## Proteins in crude mitochondrial fractions from mouse liver (rows 1–175 of 701)

Mitochondria were isolated from the livers of C3H mice by differential centrifugation. Liver crude pellets carry a relatively large share of peroxisomes and endoplasmic reticulum. Spectra were matched only against a catalogue of known mitochondrial proteins (MitoCarta 2.0), so proteins outside that catalogue are not reported.

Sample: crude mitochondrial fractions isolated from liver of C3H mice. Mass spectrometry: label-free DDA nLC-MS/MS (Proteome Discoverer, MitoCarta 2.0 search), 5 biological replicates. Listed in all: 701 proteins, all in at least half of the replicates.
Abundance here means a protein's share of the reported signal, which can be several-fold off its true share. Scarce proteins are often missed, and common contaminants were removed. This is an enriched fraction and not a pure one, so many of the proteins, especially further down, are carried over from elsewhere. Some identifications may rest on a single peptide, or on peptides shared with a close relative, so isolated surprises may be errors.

1. Cps1 – Carbamoyl-phosphate synthase [ammonia], mitochondrial [Q8C196] — 160000 ppm, known location: mitochondrion and nucleus
2. Cat – Catalase [P24270] — 92000 ppm, known location: peroxisome
3. Scp2 – Sterol carrier protein 2 [P32020] — 51000 ppm, known location: cytoplasm and peroxisome
4. Atp5f1a – ATP synthase F(1) complex subunit alpha, mitochondrial [Q03265] — 39000 ppm, known location: mitochondrion and cell membrane
5. Glud1 – Glutamate dehydrogenase 1, mitochondrial [P26443] — 26000 ppm, known location: mitochondrion and endoplasmic reticulum
6. Acaa2 – 3-ketoacyl-CoA thiolase, mitochondrial [Q8BWT1] — 25000 ppm, known location: mitochondrion
7. Atp5f1b – ATP synthase F(1) complex catalytic subunit beta, mitochondrial [P56480] — 24000 ppm, known location: mitochondrion
8. Hsd17b4 – Peroxisomal multifunctional enzyme type 2 [P51660] — 17000 ppm, known location: peroxisome
9. P4hb – Protein disulfide-isomerase [P09103] — 15000 ppm, known location: endoplasmic reticulum and melanosome
10. NP_001156418 — 14000 ppm
11. Otc – Ornithine transcarbamylase, mitochondrial [P11725] — 14000 ppm, known location: mitochondrion
12. Hmgcs2 – Hydroxymethylglutaryl-CoA synthase, mitochondrial [P54869] — 14000 ppm, known location: mitochondrion
13. Mgst1 – Microsomal glutathione S-transferase 1 [Q91VS7] — 14000 ppm, known location: endoplasmic reticulum and mitochondrion
14. Hspd1 – 60 kDa heat shock protein, mitochondrial [P63038] — 13000 ppm, known location: mitochondrion
15. Cyb5a – Cytochrome b5 [P56395] — 12000 ppm, known location: endoplasmic reticulum and microsome membrane
16. Got2 – Aspartate aminotransferase, mitochondrial [P05202] — 12000 ppm, known location: mitochondrion and cell membrane
17. Aldh2 – Aldehyde dehydrogenase, mitochondrial [P47738] — 12000 ppm, known location: mitochondrion
18. Ehhadh – Peroxisomal bifunctional enzyme [Q9DBM2] — 11000 ppm, known location: peroxisome
19. Sardh – Sarcosine dehydrogenase, mitochondrial [Q99LB7] — 9800 ppm, known location: mitochondrion
20. Acsl1 – Long-chain-fatty-acid--CoA ligase 1 [P41216] — 8700 ppm, known location: mitochondrion and peroxisome
21. Hadha – Trifunctional enzyme subunit alpha, mitochondrial [Q8BMS1] — 8300 ppm, known location: mitochondrion
22. Uqcrc2 – Cytochrome b-c1 complex subunit 2, mitochondrial [Q9DB77] — 8100 ppm, known location: mitochondrion
23. Sdha – Succinate dehydrogenase [ubiquinone] flavoprotein subunit, mitochondrial [Q8K2B3] — 8100 ppm, known location: mitochondrion
24. Etfb – Electron transfer flavoprotein subunit beta [Q9DCW4] — 7700 ppm, known location: mitochondrion
25. Acat1 – Acetyl-CoA acetyltransferase, mitochondrial [Q8QZT1] — 7500 ppm, known location: mitochondrion
26. Dmgdh – Dimethylglycine dehydrogenase, mitochondrial [Q9DBT9] — 6700 ppm, known location: mitochondrion
27. Hspe1 – 10 kDa heat shock protein, mitochondrial [Q64433] — 6600 ppm, known location: mitochondrion
28. Uqcrc1 – Cytochrome b-c1 complex subunit 1, mitochondrial [Q9CZ13] — 5900 ppm, known location: mitochondrion
29. Etfa – Electron transfer flavoprotein subunit alpha, mitochondrial [Q99LC5] — 5700 ppm, known location: mitochondrion
30. Mdh2 – Malate dehydrogenase, mitochondrial [P08249] — 5500 ppm, known location: mitochondrion
31. Aldh6a1 – Methylmalonate-semialdehyde/malonate-semialdehyde dehydrogenase [acylating], mitochondrial [Q9EQ20] — 5300 ppm, known location: mitochondrion
32. Ephx2 – Bifunctional epoxide hydrolase 2 [P34914] — 5100 ppm, known location: cytoplasm and peroxisome
33. Tst – Thiosulfate sulfurtransferase [P52196] — 5000 ppm, known location: mitochondrion
34. Aco2 – Aconitate hydratase, mitochondrial [Q99KI0] — 4800 ppm, known location: mitochondrion
35. Cyb5r3 – NADH-cytochrome b5 reductase 3 [Q9DCN2] — 4600 ppm, known location: endoplasmic reticulum and mitochondrion
36. Acadm – Medium-chain specific acyl-CoA dehydrogenase, mitochondrial [P45952] — 4100 ppm, known location: mitochondrion
37. Etfdh – Electron transfer flavoprotein-ubiquinone oxidoreductase, mitochondrial [Q921G7] — 4000 ppm, known location: mitochondrion
38. Phyh – Phytanoyl-CoA dioxygenase, peroxisomal [O35386] — 3900 ppm, known location: peroxisome
39. Acads – Short-chain specific acyl-CoA dehydrogenase, mitochondrial [Q07417] — 3800 ppm, known location: mitochondrion
40. Hspa9 – Stress-70 protein, mitochondrial [P38647] — 3800 ppm, known location: mitochondrion and nucleus
41. Aldh4a1 – Delta-1-pyrroline-5-carboxylate dehydrogenase, mitochondrial [Q8CHT0] — 3800 ppm, known location: mitochondrion
42. Acaa1b – 3-ketoacyl-CoA thiolase B, peroxisomal [Q8VCH0] — 3700 ppm, known location: peroxisome
43. Suclg1 – Succinate--CoA ligase [ADP/GDP-forming] subunit alpha, mitochondrial [Q9WUM5] — 3700 ppm, known location: mitochondrion
44. Trap1 – Heat shock protein 75 kDa, mitochondrial [Q9CQN1] — 3600 ppm, known location: mitochondrion
45. Oat – Ornithine aminotransferase, mitochondrial [P29758] — 3600 ppm, known location: mitochondrion
46. Abcd3 – ATP-binding cassette sub-family D member 3 [P55096] — 3600 ppm, known location: peroxisome
47. Acaa1a – 3-ketoacyl-CoA thiolase A, peroxisomal [Q921H8] — 3400 ppm, known location: peroxisome
48. Dhrs4 – Dehydrogenase/reductase SDR family member 4 [Q99LB2] — 3400 ppm, known location: peroxisome
49. Echs1 – Enoyl-CoA hydratase, mitochondrial [Q8BH95] — 3400 ppm, known location: mitochondrion
50. Atp5pd – ATP synthase peripheral stalk subunit d, mitochondrial [Q9DCX2] — 3300 ppm, known location: mitochondrion
51. Ivd – Isovaleryl-CoA dehydrogenase, mitochondrial [Q9JHI5] — 3300 ppm, known location: mitochondrion
52. Phb2 – Prohibitin-2 [O35129] — 3300 ppm, known location: mitochondrion and cytoplasm
53. Lactb2 – Endoribonuclease LACTB2 [Q99KR3] — 3300 ppm, known location: mitochondrion
54. Hadh – Hydroxyacyl-coenzyme A dehydrogenase, mitochondrial [Q61425] — 3200 ppm, known location: mitochondrion and nucleus
55. Sod2 – Superoxide dismutase [Mn], mitochondrial [P09671] — 3100 ppm, known location: mitochondrion
56. Sdhb – Succinate dehydrogenase [ubiquinone] iron-sulfur subunit, mitochondrial [Q9CQA3] — 3000 ppm, known location: mitochondrion
57. Agxt – Alanine--glyoxylate aminotransferase [O35423] — 3000 ppm, known location: peroxisome and mitochondrion
58. Atp5f1c – ATP synthase F(1) complex subunit gamma, mitochondrial [Q91VR2] — 3000 ppm, known location: mitochondrion
59. Atp5pb – ATP synthase peripheral stalk subunit b, mitochondrial [Q9CQQ7] — 3000 ppm, known location: mitochondrion
60. Aldh7a1 – Alpha-aminoadipic semialdehyde dehydrogenase [Q9DBF1] — 2900 ppm, known location: cytoplasm and cytosol
61. Acadvl – Very long-chain specific acyl-CoA dehydrogenase, mitochondrial [P50544] — 2900 ppm, known location: mitochondrion
62. Acadl – Long-chain specific acyl-CoA dehydrogenase, mitochondrial [P51174] — 2800 ppm, known location: mitochondrion
63. Cox5a – Cytochrome c oxidase subunit 5A, mitochondrial [P12787] — 2800 ppm, known location: mitochondrion
64. Snd1 – Staphylococcal nuclease domain-containing protein 1 [Q78PY7] — 2800 ppm, known location: cytoplasm and nucleus
65. Atp5po – ATP synthase peripheral stalk subunit OSCP, mitochondrial [Q9DB20] — 2700 ppm, known location: mitochondrion
66. Dld – Dihydrolipoyl dehydrogenase, mitochondrial [O08749] — 2700 ppm, known location: mitochondrion and nucleus
67. Slc25a5 – ADP/ATP translocase 2 [P51881] — 2600 ppm, known location: mitochondrion and membrane
68. Phb1 – Prohibitin 1 [P67778] — 2600 ppm, known location: mitochondrion and nucleus
69. Rps14 – Small ribosomal subunit protein uS11 [P62264] — 2600 ppm, known location: cytoplasm and nucleus
70. Vdac1 – Non-selective voltage-gated ion channel VDAC1 [Q60932] — 2600 ppm, known location: mitochondrion and cell membrane
71. Acad11 – Acyl-CoA dehydrogenase family member 11 [Q80XL6] — 2500 ppm, known location: peroxisome and mitochondrion
72. Dhtkd1 – 2-oxoadipate dehydrogenase complex component E1 [A2ATU0] — 2500 ppm, known location: mitochondrion
73. Ak2 – Adenylate kinase 2, mitochondrial [Q9WTP6] — 2500 ppm, known location: mitochondrion
74. Pcca – Propionyl-CoA carboxylase alpha chain, mitochondrial [Q91ZA3] — 2400 ppm, known location: mitochondrion
75. Mtarc2 – Mitochondrial amidoxime reducing component 2 [Q922Q1] — 2400 ppm, known location: mitochondrion and peroxisome
76. Fasn – Fatty acid synthase [P19096] — 2200 ppm, known location: cytoplasm and melanosome
77. Decr1 – 2,4-dienoyl-CoA reductase [(3E)-enoyl-CoA-producing], mitochondrial [Q9CQ62] — 2100 ppm, known location: mitochondrion
78. Shmt2 – Serine hydroxymethyltransferase, mitochondrial [Q9CZN7] — 2100 ppm, known location: mitochondrion and cytoplasm
79. Maob – Amine oxidase [flavin-containing] B [Q8BW75] — 2100 ppm, known location: mitochondrion
80. NP_080495 – GeneID:67530 Uqcrb — 2100 ppm
81. Suclg2 – Succinate--CoA ligase [GDP-forming] subunit beta, mitochondrial [Q9Z2I8] — 2100 ppm, known location: mitochondrion
82. NP_058043 — 2100 ppm
83. Sod1 – Superoxide dismutase [Cu-Zn] [P08228] — 2000 ppm, known location: cytoplasm and nucleus
84. Cisd1 – CDGSH iron-sulfur domain-containing protein 1 [Q91WS0] — 2000 ppm, known location: mitochondrion
85. NP_034072 — 2000 ppm
86. Bphl – Serine hydrolase BPHL [Q8R164] — 2000 ppm, known location: mitochondrion
87. Aass – Alpha-aminoadipic semialdehyde synthase, mitochondrial [Q99K67] — 2000 ppm, known location: mitochondrion
88. NP_032736 — 1900 ppm
89. Aifm1 – Apoptosis-inducing factor 1, mitochondrial [Q9Z0X1] — 1900 ppm, known location: mitochondrion and cytoplasm
90. Cyc1 – Cytochrome c1, heme protein, mitochondrial [Q9D0M3] — 1900 ppm, known location: mitochondrion
91. Cox4i1 – Cytochrome c oxidase subunit 4 isoform 1, mitochondrial [P19783] — 1900 ppm, known location: mitochondrion
92. Amacr – Alpha-methylacyl-CoA racemase [O09174] — 1800 ppm, known location: peroxisome and mitochondrion
93. Atp5f1d – ATP synthase F(1) complex subunit delta, mitochondrial [Q9D3D9] — 1800 ppm, known location: mitochondrion
94. Slc25a13 – Electrogenic aspartate/glutamate antiporter SLC25A13, mitochondrial [Q9QXX4] — 1800 ppm, known location: mitochondrion
95. NP_035417 — 1800 ppm
96. Sucla2 – Succinate--CoA ligase [ADP-forming] subunit beta, mitochondrial [Q9Z2I9] — 1700 ppm, known location: mitochondrion
97. Dbt – Lipoamide acyltransferase component of branched-chain alpha-keto acid dehydrogenase complex, mitochondrial [P53395] — 1700 ppm, known location: mitochondrion
98. Cox6a1 – Cytochrome c oxidase subunit 6A1, mitochondrial [P43024] — 1700 ppm, known location: mitochondrion
99. Gstk1 – Glutathione S-transferase kappa 1 [Q9DCM2] — 1600 ppm, known location: mitochondrion
100. Idh2 – Isocitrate dehydrogenase [NADP], mitochondrial [P54071] — 1600 ppm, known location: mitochondrion
101. Atp5me – ATP synthase F(0) complex subunit e, mitochondrial [Q06185] — 1600 ppm, known location: mitochondrion
102. Rps18 – Small ribosomal subunit protein uS13 [P62270] — 1600 ppm, known location: cytoplasm
103. Tufm – Elongation factor Tu, mitochondrial [Q8BFR5] — 1600 ppm, known location: mitochondrion
104. Abat – 4-aminobutyrate aminotransferase, mitochondrial [P61922] — 1600 ppm, known location: mitochondrion
105. Mtatp8 – ATP synthase F(0) complex subunit 8 [P03930] — 1600 ppm, known location: mitochondrion
106. NP_031559 – GeneID:12039 Bckdha — 1600 ppm
107. Mccc1 – Methylcrotonoyl-CoA carboxylase subunit alpha, mitochondrial [Q99MR8] — 1600 ppm, known location: mitochondrion
108. Cox6b1 – Cytochrome c oxidase subunit 6B1 [P56391] — 1500 ppm, known location: mitochondrion
109. Cycs – Cytochrome c, somatic [P62897] — 1500 ppm, known location: mitochondrion
110. Gatd3 – Glutamine amidotransferase-like class 1 domain-containing protein 3, mitochondrial [Q9D172] — 1500 ppm, known location: mitochondrion
111. Sirt5 – NAD-dependent protein deacylase sirtuin-5, mitochondrial [Q8K2C6] — 1500 ppm, known location: mitochondrion and cytoplasm
112. Cpt2 – Carnitine O-palmitoyltransferase 2, mitochondrial [P52825] — 1500 ppm, known location: mitochondrion
113. Acsm1 – Acyl-coenzyme A synthetase ACSM1, mitochondrial [Q91VA0] — 1500 ppm, known location: mitochondrion
114. Suox – Sulfite oxidase, mitochondrial [Q8R086] — 1500 ppm, known location: mitochondrion
115. Slc25a3 – Solute carrier family 25 member 3 [Q8VEM8] — 1500 ppm, known location: mitochondrion
116. Atp5pf – ATP synthase peripheral stalk subunit F6, mitochondrial [P97450] — 1500 ppm, known location: mitochondrion
117. Prdx5 – Peroxiredoxin-5, mitochondrial [P99029] — 1400 ppm, known location: mitochondrion and cytoplasm
118. Uqcrq – Cytochrome b-c1 complex subunit 8 [Q9CQ69] — 1300 ppm, known location: mitochondrion
119. Rida – 2-iminobutanoate/2-iminopropanoate deaminase [P52760] — 1300 ppm, known location: cytoplasm and nucleus
120. Hmgcl – Hydroxymethylglutaryl-CoA lyase, mitochondrial [P38060] — 1300 ppm, known location: mitochondrion and peroxisome
121. Rhot2 – Mitochondrial Rho GTPase 2 [Q8JZN7] — 1300 ppm, known location: mitochondrion
122. Agmat – Guanidino acid hydrolase, mitochondrial [A2AS89] — 1300 ppm, known location: mitochondrion
123. Aldh3a2 – Aldehyde dehydrogenase family 3 member A2 [P47740] — 1300 ppm, known location: membrane and microsome membrane
124. NP_001027021 — 1300 ppm
125. Hibadh – 3-hydroxyisobutyrate dehydrogenase, mitochondrial [Q99L13] — 1300 ppm, known location: mitochondrion
126. Rps15a – Small ribosomal subunit protein uS8 [P62245] — 1200 ppm, known location: cytoplasm and nucleus
127. Ndufv1 – NADH dehydrogenase [ubiquinone] flavoprotein 1, mitochondrial [Q91YT0] — 1200 ppm, known location: mitochondrion
128. Aldh1b1 – Aldehyde dehydrogenase X, mitochondrial [Q9CZS1] — 1200 ppm, known location: mitochondrion
129. Mmut – Methylmalonyl-CoA mutase, mitochondrial [P16332] — 1200 ppm, known location: mitochondrion and cytoplasm
130. Aldh9a1 – 4-trimethylaminobutyraldehyde dehydrogenase [Q9JLJ2] — 1200 ppm, known location: cytoplasm and cytosol
131. Ech1 – Delta(3,5)-Delta(2,4)-dienoyl-CoA isomerase, mitochondrial [O35459] — 1200 ppm, known location: mitochondrion and peroxisome
132. Sfxn1 – Sideroflexin-1 [Q99JR1] — 1200 ppm, known location: mitochondrion
133. Mdh1 – Malate dehydrogenase, cytoplasmic [P14152] — 1200 ppm, known location: cytoplasm and cytosol
134. Dlat – Dihydrolipoyllysine-residue acetyltransferase component of pyruvate dehydrogenase complex, mitochondrial [Q8BMF4] — 1200 ppm, known location: mitochondrion
135. Ndufa10 – NADH dehydrogenase [ubiquinone] 1 alpha subcomplex subunit 10, mitochondrial [Q99LC3] — 1200 ppm, known location: mitochondrion
136. Ak3 – GTP:AMP phosphotransferase AK3, mitochondrial [Q9WTP7] — 1200 ppm, known location: mitochondrion
137. Lonp1 – Lon protease homolog, mitochondrial [Q8CGK3] — 1100 ppm, known location: mitochondrion
138. Fh – Fumarate hydratase, mitochondrial [P97807] — 1100 ppm, known location: mitochondrion and cytoplasm
139. Dlst – Dihydrolipoyllysine-residue succinyltransferase component of 2-oxoglutarate dehydrogenase complex, mitochondrial [Q9D2G2] — 1100 ppm, known location: mitochondrion and nucleus
140. Gpx1 – Glutathione peroxidase 1 [P11352] — 1100 ppm, known location: cytoplasm and mitochondrion
141. Eci2 – Enoyl-CoA delta isomerase 2 [Q9WUR2] — 1100 ppm, known location: mitochondrion and peroxisome
142. Crot – Peroxisomal carnitine O-octanoyltransferase [Q9DC50] — 1100 ppm, known location: peroxisome
143. Prdx4 – Peroxiredoxin-4 [O08807] — 1100 ppm, known location: cytoplasm and endoplasmic reticulum
144. Cox7a2 – Cytochrome c oxidase subunit 7A2, mitochondrial [P48771] — 1100 ppm, known location: mitochondrion
145. Prdx3 – Thioredoxin-dependent peroxide reductase, mitochondrial [P20108] — 1100 ppm, known location: mitochondrion and cytoplasm
146. Hoga1 – 4-hydroxy-2-oxoglutarate aldolase, mitochondrial [Q9DCU9] — 1000 ppm, known location: mitochondrion
147. Pdhb – Pyruvate dehydrogenase E1 component subunit beta, mitochondrial [Q9D051] — 990 ppm, known location: mitochondrion
148. Mtch2 – Mitochondrial carrier homolog 2 [Q791V5] — 990 ppm, known location: mitochondrion
149. Cyp27a1 – Sterol 26-hydroxylase, mitochondrial [Q9DBG1] — 990 ppm, known location: mitochondrion
150. Vdac2 – Non-selective voltage-gated ion channel VDAC2 [Q60930] — 980 ppm, known location: mitochondrion and membrane
151. Nipsnap1 – Protein NipSnap homolog 1 [O55125] — 950 ppm, known location: mitochondrion
152. NP_084363 – GeneID:78330 Ndufv3 — 940 ppm
153. Dhrs1 – Dehydrogenase/reductase SDR family member 1 [Q99L04] — 930 ppm, known location: endoplasmic reticulum
154. Acsf2 – Medium-chain acyl-CoA ligase ACSF2, mitochondrial [Q8VCW8] — 920 ppm, known location: mitochondrion
155. Acsm5 – Acyl-coenzyme A synthetase ACSM5, mitochondrial [Q8BGA8] — 920 ppm, known location: mitochondrion
156. Echdc2 – Enoyl-CoA hydratase domain-containing protein 2, mitochondrial [Q3TLP5] — 910 ppm, known location: mitochondrion
157. Nadk2 – NAD kinase 2, mitochondrial [Q8C5H8] — 900 ppm, known location: mitochondrion
158. Hdhd3 – Haloacid dehalogenase-like hydrolase domain-containing protein 3 [Q9CYW4] — 890 ppm
159. Eci1 – Enoyl-CoA delta isomerase 1, mitochondrial [P42125] — 890 ppm, known location: mitochondrion
160. Mccc2 – Methylcrotonoyl-CoA carboxylase beta chain, mitochondrial [Q3ULD5] — 890 ppm, known location: mitochondrion
161. Acad10 – Acyl-CoA dehydrogenase family member 10 [Q8K370] — 880 ppm
162. Grpel1 – GrpE protein homolog 1, mitochondrial [Q99LP6] — 870 ppm, known location: mitochondrion
163. Ndufa5 – NADH dehydrogenase [ubiquinone] 1 alpha subcomplex subunit 5 [Q9CPP6] — 860 ppm, known location: mitochondrion
164. Ndufa8 – NADH dehydrogenase [ubiquinone] 1 alpha subcomplex subunit 8 [Q9DCJ5] — 850 ppm, known location: mitochondrion
165. Cs – Citrate synthase, mitochondrial [Q9CZU6] — 850 ppm, known location: mitochondrion
166. Ndufs6 – NADH dehydrogenase [ubiquinone] iron-sulfur protein 6, mitochondrial [P52503] — 840 ppm, known location: mitochondrion
167. Pccb – Propionyl-CoA carboxylase beta chain, mitochondrial [Q99MN9] — 830 ppm, known location: mitochondrion
168. Uqcrfs1 – Cytochrome b-c1 complex subunit Rieske, mitochondrial [Q9CR68] — 820 ppm, known location: mitochondrion
169. Ptgr3 – Prostaglandin reductase-3 [Q8BGC4] — 810 ppm, known location: peroxisome
170. Chchd3 – MICOS complex subunit Mic19 [Q9CRB9] — 810 ppm, known location: mitochondrion and cytoplasm
171. Mrps34 – Small ribosomal subunit protein mS34 [Q9JIK9] — 800 ppm, known location: mitochondrion
172. Hibch – 3-hydroxyisobutyryl-CoA hydrolase, mitochondrial [Q8QZS1] — 780 ppm, known location: mitochondrion
173. Fdx1 – Adrenodoxin, mitochondrial [P46656] — 770 ppm, known location: mitochondrion
174. Lonp2 – Lon protease homolog 2, peroxisomal [Q9DBN5] — 770 ppm, known location: peroxisome
175. Ndufb4 – NADH dehydrogenase [ubiquinone] 1 beta subcomplex subunit 4 [Q9CQC7] — 760 ppm, known location: mitochondrion

Carbamoyl-phosphate synthase 1 dominates, with ornithine transcarbamylase also high; both are the mitochondrial steps of the urea cycle. The ketogenic enzyme Hmgcs2 is prominent. Peroxisomal (catalase, Ehhadh, Acaa1a, Acaa1b, Abcd3) and endoplasmic reticulum proteins (P4hb, Cyb5a, Mgst1) show how much other organelle material these preparations contain.